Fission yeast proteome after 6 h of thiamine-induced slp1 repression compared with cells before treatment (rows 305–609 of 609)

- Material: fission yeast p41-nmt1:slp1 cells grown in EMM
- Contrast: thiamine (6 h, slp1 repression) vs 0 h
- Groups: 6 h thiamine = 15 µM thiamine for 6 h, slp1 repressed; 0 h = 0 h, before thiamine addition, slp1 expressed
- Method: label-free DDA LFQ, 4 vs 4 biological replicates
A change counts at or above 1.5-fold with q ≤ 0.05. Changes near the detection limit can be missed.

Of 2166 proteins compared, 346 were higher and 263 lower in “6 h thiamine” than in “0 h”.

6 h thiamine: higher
Gene,Accession,Protein,Fold change,Replicates agreeing,q
trl1,Q10313,tRNA ligase 1,1.9x,2/2,0.0006
ucp6,Q10187,UBA domain-containing protein 6,1.9x,4/4,0.0001
xpo1,P14068,Exportin-1,1.9x,4/4,6e-06
SPBC119.15,O42906,GPN-loop GTPase 1,1.9x,4/4,0.0007
gsk31,Q9URT9,Protein kinase gsk31,1.9x,4/4,4e-05
ase1,Q9HDY1,Anaphase spindle elongation protein 1,1.9x,4/4,4e-06
mug191,O14131,Meiotically up-regulated gene 191 protein,1.9x,4/4,3e-05
vps1,Q9URZ5,Vacuolar protein sorting-associated protein 1,1.9x,4/4,3e-07
isu1,Q9UTC6,"Iron sulfur cluster assembly protein 1, mitochondrial",1.9x,4/4,0.0008
pmc1,Q9HDW7,Calcium-transporting ATPase 2,1.9x,4/4,2e-06
pik1,Q10366,Phosphatidylinositol 4-kinase pik1,1.9x,4/4,0.02
snd1,Q9Y7U7,Staphylococcal nuclease domain-containing protein 1,1.9x,4/4,3e-07
hhp2,P40236,Casein kinase I homolog hhp2,1.9x,4/4,0.0001
ivn1,Q96WW4,Phospholipid-transporting ATPase accessory subunit ivn1,1.9x,4/4,6e-06
tfg1,O94416,Transcription initiation factor IIF subunit alpha,1.9x,4/4,0.0001
rpn9,Q9US13,Probable 26S proteasome regulatory subunit rpn9,1.8x,4/4,2e-07
SPAC6F12.06,O14224,Rho GDP-dissociation inhibitor,1.8x,4/4,6e-05
SPBC17D11.08,O74763,Uncharacterized WD repeat-containing protein C17D11.08,1.8x,4/4,6e-06
rer1,Q10358,Protein rer1,1.8x,4/4,0.0007
mot1,O43065,TATA-binding protein-associated factor mot1,1.8x,4/4,2e-06
cdc42,Q01112,Cell division control protein 42 homolog,1.8x,4/4,6e-05
SPBC3E7.11c,O59731,Uncharacterized J domain-containing protein C3E7.11c,1.8x,4/4,3e-06
prp17,O43071,Pre-mRNA-processing factor 17,1.8x,4/4,0.0002
ayr1,Q09851,NADPH-dependent 1-acyldihydroxyacetone phosphate reductase,1.8x,4/4,0.0005
mug157,Q10449,Meiotically up-regulated gene 157 protein,1.8x,4/4,3e-06
ubr11,O13731,E3 ubiquitin-protein ligase ubr11,1.8x,4/4,2e-05
ypt2,P17609,GTP-binding protein ypt2,1.8x,4/4,5e-07
cdc48,Q9P3A7,Cell division cycle protein 48,1.8x,4/4,4e-06
spt16,O94267,FACT complex subunit spt16,1.8x,4/4,2e-06
trm141,O74386,tRNA N(3)-methylcytidine methyltransferase trm141,1.8x,2/2,0.007
rpn3,O42897,Probable 26S proteasome regulatory subunit rpn3,1.8x,4/4,5e-05
SPCC737.06c,O94246,Putative glutamate--cysteine ligase regulatory subunit,1.8x,4/4,4e-07
rpt1,O42931,26S proteasome regulatory subunit 7 homolog,1.8x,4/4,2e-06
SPAC22H10.08,Q10301,UPF0652 protein C22H10.08,1.8x,4/4,2e-05
SPCC285.14,O74501,Uncharacterized protein CC285.14,1.8x,4/4,0.0002
pdc1,O13892,Enhancer of mRNA-decapping protein 4-like protein pdc1,1.8x,4/4,0.0002
SPCC965.06,O59826,Putative voltage-gated potassium channel subunit beta,1.8x,4/4,3e-07
rqc1,O13796,Ribosome quality control complex subunit 1,1.8x,4/4,4e-05
SPCC1450.15,Q9Y7P2,PIGF/3-ketodihydrosphingosine reductase fusion protein,1.8x,4/4,8e-07
SPBC13E7.07,Q9P6R3,Uncharacterized protein C13E7.07,1.8x,4/4,0.003
dap1,O13995,Cytochrome P450 regulator dap1,1.8x,4/4,0.0005
rna1,P41391,Ran GTPase-activating protein 1,1.8x,4/4,1e-06
SPBC646.07c,O94511,Putative enoyl reductase C646.07c,1.8x,4/4,0.0007
rad25,P42657,Checkpoint signal transducer rad25,1.8x,4/4,0.0001
SPCC1620.12c,O94419,Putative GTPase-activating protein C1620.12c,1.8x,4/4,0.01
pmm1,Q9UTJ2,Phosphomannomutase,1.8x,4/4,4e-07
rho1,Q09914,GTP-binding protein rho1,1.8x,4/4,0.0001
taf12,O13722,SAGA complex/transcription factor TFIID complex subunit Taf12,1.8x,4/4,8e-06
psu1,Q9UR09,Probable secreted beta-glucosidase PSU1,1.8x,4/4,0.0005
chc1,Q10161,Probable clathrin heavy chain,1.8x,4/4,2e-07
SPBC4B4.01c,O74962,Pantothenate kinase,1.8x,4/4,1e-06
SPAC607.06c,Q9US12,Putative zinc metalloproteinase C607.06c,1.7x,4/4,0.0005
SPAC19G12.09,O13848,NAD/NADP-dependent indole-3-acetaldehyde reductase,1.7x,4/4,3e-05
tyw1,O59761,S-adenosyl-L-methionine-dependent tRNA 4-demethylwyosine synthase,1.7x,4/4,3e-05
vps35,O74552,Vacuolar protein sorting-associated protein 35,1.7x,4/4,6e-05
rec14,Q09150,Meiotic recombination protein rec14,1.7x,4/4,0.002
SPBC428.14,O94361,Uncharacterized acyltransferase C428.14,1.7x,4/4,2e-06
spj1,O94625,DnaJ-related protein spj1,1.7x,4/4,2e-06
pan6,Q09673,Pantoate--beta-alanine ligase,1.7x,4/4,6e-06
mcm3,P30666,DNA replication licensing factor mcm3,1.7x,4/4,5e-07
erv25,O13946,Endoplasmic reticulum vesicle protein 25,1.7x,4/4,0.001
SPCC1393.09c,O94721,RWD domain-containing protein C1393.09c,1.7x,4/4,6e-05
csn1,O94308,COP9 signalosome complex subunit 1,1.7x,4/4,0.0005
SPAC167.05,P87132,Uncharacterized protein C167.05,1.7x,4/4,3e-05
cft2,O74740,Cleavage factor two protein 2,1.7x,4/4,3e-05
sec17,Q9P4X4,Probable vesicular-fusion protein sec17 homolog,1.7x,4/4,7e-07
ubp2,Q9P3U0,Probable ubiquitin carboxyl-terminal hydrolase 2,1.7x,4/4,2e-05
cta1,P55306,Catalase,1.7x,4/4,3e-05
spn2,Q09116,Septin homolog spn2,1.7x,4/4,6e-06
SPAC589.09,Q9HDZ5,"CRAL-TRIO domain-containing protein C589.09, mitochondrial",1.7x,4/4,3e-05
SPBC36B7.08c,Q9HGN2,Putative nucleosome assembly protein C36B7.08c,1.7x,4/4,6e-06
erg7,Q10231,Lanosterol synthase erg7,1.7x,4/4,2e-06
SPAC15A10.07,O13727,Uncharacterized protein C15A10.07,1.7x,4/4,3e-05
sar1,Q01475,Small COPII coat GTPase sar1,1.7x,4/4,6e-07
sly1,O74534,Protein sly1,1.7x,4/4,3e-07
mef1,Q9USZ1,"Elongation factor G, mitochondrial",1.7x,4/4,1e-05
SPAC9E9.04,O14290,Uncharacterized protein C9E9.04,1.7x,4/4,6e-06
clp1,Q9P7H1,Tyrosine-protein phosphatase CDC14 homolog,1.7x,4/4,0.0003
trm82,O74863,tRNA (guanine-N(7)-)-methyltransferase non-catalytic subunit trm82,1.7x,4/4,0.0002
cul1,O13790,Cullin-1,1.7x,4/4,7e-06
sim3,Q9USQ4,NASP-related protein sim3,1.7x,4/4,3e-06
spb4,O74764,ATP-dependent rRNA helicase spb4,1.7x,4/4,4e-05
clc1,Q9USP6,Clathrin light chain,1.7x,4/4,0.0002
mud1,Q10256,UBA domain-containing protein Mud1,1.7x,4/4,7e-06
rga7,O94466,Probable Rho-GTPase-activating protein 7,1.7x,4/4,1e-05
pin1,O74448,Peptidyl-prolyl cis-trans isomerase pin1,1.7x,4/4,0.0002
SPAC24C9.06c,O13966,"Aconitate hydratase, mitochondrial",1.7x,4/4,2e-05
tpx1,O74887,Peroxiredoxin tpx1,1.7x,4/4,3e-05
met6,O60062,Homoserine O-acetyltransferase,1.7x,4/4,3e-05
sap61,O59706,Pre-mRNA-splicing factor sap61,1.7x,4/4,3e-05
pob1,O74653,Protein pob1,1.7x,4/4,7e-06
SPCC1020.03,O59758,Uncharacterized metal transporter C1020.03,1.7x,4/4,0.05
svp26,Q1MTR8,Protein svp26,1.7x,4/4,9e-05
ste13,Q09181,Putative ATP-dependent RNA helicase ste13,1.7x,4/4,4e-06
txl1,Q9USR1,Thioredoxin-like protein 1,1.7x,4/4,5e-06
SPCC191.01,O94733,Uncharacterized protein C191.01,1.7x,4/4,0.003
mdj1,P87239,"DnaJ homolog 1, mitochondrial",1.7x,4/4,2e-06
dis2,P13681,Serine/threonine-protein phosphatase PP1-1,1.7x,4/4,7e-06
vps4,Q09803,Suppressor protein of bem1/bed5 double mutants,1.7x,4/4,1e-05
slt1,O13791,Protein slt1,1.7x,4/4,2e-05
mss116,O13622,"ATP-dependent RNA helicase mss116, mitochondrial",1.7x,4/4,2e-06
SPAC144.16,Q9UTL0,MIP18 family protein C144.16,1.7x,2/2,0.04
SPBC4.03c,Q9USS7,Uncharacterized protein C4.03c,1.7x,4/4,6e-07
SPAC30C2.08,Q9P6K3,CUB1 family protein C30C2.08,1.7x,4/4,6e-07
nit2,O94660,Probable hydrolase nit2,1.7x,4/4,3e-05
SPAC1F5.06,Q10061,Heat shock protein 70 homolog lhs1,1.7x,4/4,3e-06
erg9,P36596,Squalene synthase,1.7x,4/4,0.003
bpl1,O14353,Biotin--protein ligase,1.6x,4/4,5e-06
ria1,O74945,Ribosome assembly protein 1,1.6x,4/4,4e-06
SPBC23E6.01c,O60176,Uncharacterized RNA-binding protein C23E6.01c,1.6x,4/4,4e-05
rpn7,Q10335,26S proteasome regulatory subunit rpn7,1.6x,4/4,0.002
sdh4,Q9P7X0,"Succinate dehydrogenase [ubiquinone] cytochrome b small subunit, mitochondrial",1.6x,4/4,1e-05
did4,O14177,ESCRT-III complex subunit did4,1.6x,4/4,0.0001
vti1,P78768,Vesicle transport v-SNARE protein vti1,1.6x,4/4,4e-05
dph2,Q10206,2-(3-amino-3-carboxypropyl)histidine synthase subunit 2,1.6x,4/4,2e-05
ctu2,Q9UUC7,Cytoplasmic tRNA 2-thiolation protein 2,1.6x,4/4,0.002
trm140,Q9P7L6,tRNA N(3)-methylcytidine methyltransferase trm140,1.6x,4/4,0.004
SPBC19F8.05,O60169,Small ribosomal subunit protein mS26,1.6x,4/4,0.0004
SPCC1322.09,O94548,Maintenance of telomere capping protein 1,1.6x,4/4,7e-06
nup211,O74424,Nucleoporin nup211,1.6x,4/4,1e-05
vps26,Q10243,Vacuolar protein sorting-associated protein 26,1.6x,4/4,2e-05
ags1,Q9USK8,"Cell wall alpha-1,3-glucan synthase ags1",1.6x,4/4,4e-05
SPAC3H8.02,Q10138,CRAL-TRIO domain-containing protein C3H8.02,1.6x,4/4,0.0003
jac1,Q9UTL6,"J-type co-chaperone jac1, mitochondrial",1.6x,4/4,9e-05
smi1,O14362,Cell wall biosynthesis/cell cycle regulator smi1,1.6x,4/4,7e-06
SPAP8A3.06,Q09176,Splicing factor U2AF 23 kDa subunit,1.6x,4/4,0.0008
pub3,O14326,E3 ubiquitin-protein ligase pub3,1.6x,4/4,0.002
yta12,Q9HGM3,Mitochondrial inner membrane m-AAA protease component yta12,1.6x,4/4,1e-06
SPBC29A3.06,P78750,Probable U3 small nucleolar RNA-associated protein 18,1.6x,4/4,6e-06
rio1,O42650,Serine/threonine-protein kinase rio1,1.6x,4/4,5e-05
cap1,P36621,Adenylyl cyclase-associated protein,1.6x,4/4,5e-06
ogm1,O13898,Dolichyl-phosphate-mannose--protein mannosyltransferase 1,1.6x,4/4,0.0005
ubx2,O14048,UBX domain-containing protein 2,1.6x,4/4,4e-05
prp24,Q9USY2,U4/U6 snRNA-associated-splicing factor prp24,1.6x,4/4,0.0003
act1,P10989,Actin,1.6x,4/4,3e-05
SPAC17A5.08,O13770,Uncharacterized membrane protein C17A5.08,1.6x,4/4,0.003
SPBC16E9.09c,O14324,Uncharacterized membrane protein C16E9.09c,1.6x,4/4,2e-05
erg27,O74732,3-keto-steroid reductase erg27,1.6x,4/4,2e-05
lcb2,Q09925,Serine palmitoyltransferase 2,1.6x,4/4,1e-05
app1,Q9P7E8,Protein app1,1.6x,4/4,5e-05
mts2,P36612,26S proteasome regulatory subunit 4 homolog,1.6x,4/4,1e-05
scs22,Q10484,Vesicle-associated membrane protein-associated protein scs22,1.6x,4/4,4e-05
erg2,P87113,C-8 sterol isomerase erg2,1.6x,4/4,0.0001
SPBC19F5.03,O60162,Uncharacterized protein C19F5.03,1.6x,4/4,2e-06
rpn502/rpn501,P0CU18,26S proteasome regulatory subunit rpn502,1.6x,4/4,0.0001
tlg1,Q9HGN3,t-SNARE affecting a late Golgi compartment protein 1,1.6x,4/4,0.001
ypt3,P17610,GTP-binding protein ypt3,1.6x,4/4,1e-05
ape4,O36014,Aspartyl aminopeptidase 1,1.6x,4/4,3e-05
sec62,O13787,Translocation protein sec62,1.6x,4/4,2e-05
SPBC1604.12,O94378,Uncharacterized protein C1604.12,1.5x,4/4,0.002
ish1,Q9Y7X6,Stress response protein ish1,1.5x,4/4,0.0002
ysh1,O13794,Endoribonuclease ysh1,1.5x,4/4,0.0002
hhp1,P40235,Casein kinase I homolog hhp1,1.5x,4/4,3e-05
ecm29,Q9P7H8,Proteasome component ecm29,1.5x,4/4,7e-06
scw1,O74452,Cell wall integrity protein scw1,1.5x,4/4,2e-05
MDH1,Q9Y7R8,"Malate dehydrogenase, mitochondrial",1.5x,4/4,2e-05
gdi1,Q10305,Probable secretory pathway GDP dissociation inhibitor 1,1.5x,4/4,3e-05
SPBC1773.01,O94560,Uncharacterized WD repeat-containing protein C1773.01,1.5x,4/4,3e-05
cul3,Q09760,Cullin-3,1.5x,4/4,0.005
cwf4,P87312,Pre-mRNA-splicing factor cwf4,1.5x,4/4,0.0002
SPBC28F2.08c,Q9USV0,Putative ERAD-associated E3 ubiquitin-protein ligase component,1.5x,4/4,1e-05
mug31,Q9US56,Meiotically up-regulated gene 31 protein,1.5x,4/4,0.0002
obp1,O94512,Oxysterol-binding protein-like protein 1,1.5x,4/4,4e-06
seh1,Q10099,Nucleoporin seh1,1.5x,4/4,5e-05
SPBC16E9.10c,O14325,Uncharacterized AAA domain-containing protein C16E9.10c,1.5x,4/4,0.0007
SPAC31A2.04c,Q09720,Probable proteasome subunit beta type-4,1.5x,4/4,0.0006
ape1,Q9USX1,Aminopeptidase 1,1.5x,4/4,2e-06
SPAC644.09,Q9P6Q1,Pyridoxal phosphate homeostasis protein,1.5x,4/4,0.002
SPAC977.14c,Q9P7U2,Putative aryl-alcohol dehydrogenase C977.14c,1.5x,4/4,1e-05
ncs1,Q09711,Calcium-binding protein NCS-1,1.5x,4/4,6e-05
cbs2,Q10343,5'-AMP-activated protein kinase subunit gamma,1.5x,4/4,5e-05
ccr1,P36587,NADPH--cytochrome P450 reductase,1.5x,4/4,3e-06
idh1,O13696,"Isocitrate dehydrogenase [NAD] subunit 1, mitochondrial",1.5x,4/4,4e-06
SPBC16H5.12c,O42947,Uncharacterized protein C16H5.12c,1.5x,4/4,6e-06
pep3,O74925,Vacuolar membrane protein pep3,1.5x,4/4,0.002
SPBC947.15c,O43090,"Probable NADH-ubiquinone oxidoreductase C947.15c, mitochondrial",1.5x,4/4,4e-06
rpn1,P87048,26S proteasome regulatory subunit rpn1,1.5x,4/4,2e-05
sam1,O60198,S-adenosylmethionine synthase,1.5x,4/4,2e-05
vps53,P87129,Vacuolar protein sorting-associated protein 53,1.5x,4/4,0.03
SPAC13G7.12c,Q10276,Choline kinase,1.5x,4/4,0.0002
SPAC637.06,P78817,"Uncharacterized alpha-1,2-galactosyltransferase C637.06",1.5x,4/4,0.008
SPBC337.03,O74814,UPF0400 protein C337.03,1.5x,4/4,3e-05
sey1,Q9UTE0,Protein sey1,1.5x,4/4,6e-05
dnm1,Q09748,Dynamin-related protein dnm1,1.5x,4/4,7e-06
SPCC1281.03c,O94520,ER membrane protein complex subunit 4,1.5x,4/4,0.0008
uso1,Q09857,Intracellular protein transport protein uso1,1.5x,4/4,0.0002
SPAC1B9.03c,O14206,Brix domain-containing protein C1B9.03c,1.5x,4/4,0.0002

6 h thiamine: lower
Gene,Accession,Protein,Fold change,Replicates agreeing,q
SPCC16C4.02c,O74447,Uncharacterized protein C16C4.02c,1.7x,2/2,0.004
SPCC16C4.10,O74455,Probable 6-phosphogluconolactonase,1.7x,4/4,7e-06
SPCC777.06c,O74545,Putative hydrolase C777.06c,1.7x,4/4,0.0001
cys11,O59701,Cysteine synthase 1,1.7x,4/4,4e-06
ilv1,P36620,"Acetolactate synthase, mitochondrial",1.7x,4/4,7e-06
mra1,Q10107,Ribosomal RNA small subunit methyltransferase mra1,1.7x,4/4,0.0001
dre2,O74821,Fe-S cluster assembly protein dre2,1.7x,4/4,0.0002
gmh2,Q09681,"Probable alpha-1,2-galactosyltransferase gmh2",1.7x,4/4,0.0006
pab2,O14327,Polyadenylate-binding protein 2,1.7x,3/3,0.004
tup12,Q9UUG8,Transcriptional repressor tup12,1.7x,4/4,1e-05
atp5,O74479,"ATP synthase subunit 5, mitochondrial",1.7x,4/4,5e-05
spe2,Q9P7E3,S-adenosylmethionine decarboxylase proenzyme,1.7x,4/4,0.0001
Ess1,O74797,UPF0587 protein C2D10.03c,1.7x,4/4,5e-05
plb3,O13857,Probable lysophospholipase 3,1.7x,4/4,1e-06
SPAC222.08c,Q9UTE4,Uncharacterized glutaminase C222.08c,1.7x,4/4,0.0004
trm4b,O13935,Multisite-specific tRNA:(cytosine-C(5))-methyltransferase trm4b,1.7x,4/4,5e-06
hob3,Q9UUM7,Protein hob3,1.7x,4/4,7e-06
kti12,Q9P7V4,Protein kti12,1.7x,3/3,0.0004
vma2,P31411,V-type proton ATPase subunit B,1.7x,4/4,1e-05
pst3,O74755,Paired amphipathic helix protein pst3,1.7x,4/4,0.0003
fes1,O43030,Hsp70 nucleotide exchange factor fes1,1.7x,4/4,4e-06
arg5,O60060,Carbamoyl phosphate synthase arginine-specific small chain,1.7x,4/4,5e-05
SPAC17A5.13,O13774,GTP cyclohydrolase 1,1.7x,4/4,3e-05
SPBC29A10.17,C6Y4C6,Uncharacterized protein C29A10.17,1.7x,4/4,0.0001
fio1,Q09920,Iron transport multicopper oxidase fio1,1.7x,4/4,0.0003
csl4,O59821,Exosome complex component csl4,1.7x,4/4,0.002
his1,P40373,ATP phosphoribosyltransferase,1.7x,4/4,1e-06
coq7,O74826,"5-demethoxyubiquinone hydroxylase, mitochondrial",1.7x,2/2,0.002
yakc,Q09923,Aldo-keto reductase yakc [NADP(+)],1.7x,4/4,9e-06
mpr1,O94321,Multistep phosphorelay regulator 1,1.7x,4/4,3e-05
aps1,Q09790,Diphosphoinositol polyphosphate phosphohydrolase aps1,1.7x,4/4,6e-05
nsa2,Q9UU79,Ribosome biogenesis protein nsa2,1.7x,4/4,4e-06
SPAC1B3.01c,O13867,Uracil phosphoribosyltransferase 1,1.7x,4/4,3e-06
hom3,O60163,Aspartokinase,1.7x,4/4,3e-06
SPBC1709.19c,Q9UUB8,NifU-like protein C1709.19c,1.7x,4/4,1e-05
SPBC2D10.19c,O74809,Uncharacterized protein C2D10.19c,1.6x,2/2,0.002
dbp3,Q10202,ATP-dependent RNA helicase dbp3,1.6x,4/4,4e-06
ufd1,O42915,Ubiquitin fusion degradation protein 1,1.6x,4/4,0.0003
pus7,O74343,Multisubstrate pseudouridine synthase 7,1.6x,4/4,3e-05
rpa1,P15398,DNA-directed RNA polymerase I subunit rpa1,1.6x,4/4,2e-06
sou1,Q9Y6Z9,Sorbose reductase sou1,1.6x,4/4,3e-05
ppi1,P18253,Peptidyl-prolyl cis-trans isomerase,1.6x,4/4,0.0003
SPBC29A3.16,O59678,Ribosome biogenesis regulatory protein homolog,1.6x,4/4,2e-05
alp14,O94534,Spindle pole body component alp14,1.6x,3/3,0.0005
ino80,O14148,Chromatin-remodeling ATPase INO80,1.6x,4/4,4e-05
SPCC584.01c,Q09878,Probable sulfite reductase [NADPH] flavoprotein component,1.6x,4/4,2e-06
mcm2,P40377,DNA replication licensing factor mcm2,1.6x,4/4,0.0002
pus1,O94396,tRNA pseudouridine synthase 1,1.6x,2/2,6e-05
SPCC1020.07,O59760,Putative uncharacterized hydrolase C1020.07,1.6x,4/4,0.0004
pmt3,O13351,Ubiquitin-like protein pmt3/smt3,1.6x,3/3,7e-05
aat1,Q9P5N2,Amino acid transporter 1,1.6x,4/4,4e-05
mmf2,Q9UR06,"Protein mmf2, mitochondrial",1.6x,4/4,0.0003
SPBC25H2.16c,P87157,Probable ADP-ribosylation factor-binding protein C25H2.16c,1.6x,4/4,0.0001
car2,Q9P7L5,Ornithine aminotransferase car2,1.6x,4/4,5e-06
SPAC31G5.05c,O14105,Ribulose-phosphate 3-epimerase,1.6x,4/4,3e-05
mrp4,O13970,Small ribosomal subunit protein uS2m,1.6x,4/4,0.002
SPAC3A11.13,O14450,Probable prefoldin subunit 6,1.6x,4/4,4e-05
arg3,P31317,"Ornithine carbamoyltransferase, mitochondrial",1.6x,4/4,7e-06
mrd1,O13620,Multiple RNA-binding domain-containing protein 1,1.6x,4/4,1e-05
SPBC13A2.03,Q9P381,Putative phosphatidate cytidylyltransferase,1.6x,4/4,3e-05
nop10,Q9P7M5,H/ACA ribonucleoprotein complex subunit nop10,1.6x,4/4,4e-05
eno101,P40370,Enolase 1-1,1.6x,4/4,0.0004
trx1,O14463,Thioredoxin-1,1.6x,4/4,2e-05
sds23,Q09826,Protein sds23/moc1,1.6x,4/4,1e-05
SPAC926.08c,Q9UUG1,Ribosome production factor 2 homolog,1.6x,4/4,0.0001
SPCC663.09c,Q7Z9I2,Uncharacterized oxidoreductase C663.09c,1.6x,4/4,0.0005
SPAC1039.02,Q9US39,Uncharacterized protein C1039.02,1.6x,4/4,0.0003
sti1,Q9USI5,Heat shock protein sti1 homolog,1.6x,4/4,4e-05
sua1,P78937,Sulfate adenylyltransferase,1.6x,4/4,4e-05
SPCC622.14,O94601,Uncharacterized protein C622.14,1.6x,4/4,4e-05
pex16,O94516,Peroxisomal membrane protein PEX16,1.6x,4/4,4e-06
mep33,Q9USV4,mRNA export protein 33,1.6x,4/4,0.0001
nup146,Q09847,Nucleoporin nup146,1.6x,4/4,5e-05
SPBC30D10.05c,O14351,Uncharacterized oxidoreductase C30D10.05c,1.6x,4/4,1e-05
SPBC365.04c,Q9Y7Y3,Uncharacterized RNA-binding protein C365.04c,1.6x,4/4,0.002
mbf1,O94700,Multiprotein-bridging factor 1,1.6x,4/4,0.002
SPAPB1A10.13,Q9HDX7,Uncharacterized protein PB1A10.13,1.6x,4/4,0.002
arg4,O94313,"Carbamoyl phosphate synthase arginine-specific large chain, mitochondrial",1.6x,4/4,1e-05
SPBC3H7.07c,O74382,Probable phosphoserine phosphatase,1.6x,4/4,2e-06
dis3,P37202,Exosome complex exonuclease dis3,1.6x,4/4,6e-05
osm1,O13755,Fumarate reductase,1.6x,4/4,6e-05
SPAC644.16,Q9P6P7,Uncharacterized RNA-binding protein C644.16,1.6x,4/4,0.0001
tcd1,O13861,tRNA threonylcarbamoyladenosine dehydratase,1.6x,4/4,9e-07
hnt1,O94586,Adenosine 5'-monophosphoramidase hnt1,1.6x,4/4,0.0004
SPCC126.12,O94404,Protein NIF3 homolog,1.6x,4/4,0.0007
SPAC24C9.08,O13968,Uncharacterized carboxypeptidase C24C9.08,1.6x,4/4,4e-05
hxk2,P50521,Hexokinase-2,1.6x,4/4,0.0003
plb1,P78854,Lysophospholipase 1,1.6x,4/4,0.0004
pom1,Q09690,DYRK-family kinase pom1,1.6x,4/4,6e-05
spo14,Q10659,Membrane glycoprotein spo14,1.5x,4/4,8e-05
gcs1,Q09768,Glutamate--cysteine ligase,1.5x,4/4,6e-06
sme1,Q9USZ3,Small nuclear ribonucleoprotein E,1.5x,4/4,0.0003
SPAC5H10.10,Q09671,Putative NADPH dehydrogenase C5H10.10,1.5x,4/4,1e-05
ptf1,Q9P6N2,Pdp3-interacting factor 1,1.5x,4/4,0.002
SPCC1739.01,O74463,Uncharacterized protein C1739.01,1.5x,4/4,0.002
lvs1,Q7LKZ7,Beige protein homolog 1,1.5x,4/4,0.0007
tfs1,P49373,Transcription elongation factor S-II,1.5x,4/4,3e-05
his3,P36605,Histidinol-phosphate aminotransferase,1.5x,4/4,3e-06
btf3,Q92371,Nascent polypeptide-associated complex subunit beta,1.5x,4/4,5e-05
mcm6,P49731,DNA replication licensing factor mcm6,1.5x,4/4,0.001
thrc,Q42598,Threonine synthase,1.5x,4/4,3e-05
qrs1,Q9Y7Y8,Probable glutamine--tRNA ligase,1.5x,4/4,1e-05
wis1,P33886,Protein kinase wis1,1.5x,4/4,8e-05
aru1,Q10066,Arginase,1.5x,4/4,4e-05
SPAC5H10.03,Q09676,Probable phosphatase SPAC5H10.03,1.5x,4/4,4e-06
SPAC227.10,Q9UTC9,Probable prefoldin subunit 2,1.5x,4/4,0.0004
twf1,O94399,Twinfilin,1.5x,4/4,2e-05
htb1,P04913,Histone H2B-alpha,1.5x,4/4,1e-05
glo1,Q09751,Lactoylglutathione lyase,1.5x,4/4,0.0002
tup11,Q09715,Transcriptional repressor tup11,1.5x,4/4,0.0005
mlo1,O74871,Protein mlo1,1.5x,4/4,0.0006
SPBC365.16,Q9Y7X4,Uncharacterized membrane protein C365.16,1.5x,4/4,7e-05
SPAC6B12.04c,O14209,Uncharacterized aminotransferase C6B12.04c,1.5x,4/4,2e-05
hem13,Q9UTE2,Probable oxygen-dependent coproporphyrinogen-III oxidase,1.5x,4/4,0.001
egt2,O94431,Hercynylcysteine sulfoxide lyase,1.5x,4/4,3e-05
rpc19,Q09177,DNA-directed RNA polymerases I and III subunit RPAC2,1.5x,4/4,0.0003
SPBC1711.16,Q9P775,Uncharacterized WD repeat-containing protein C17D11.16,1.5x,4/4,0.0003
mpc2,Q09896,Probable mitochondrial pyruvate carrier 2,1.5x,4/4,0.003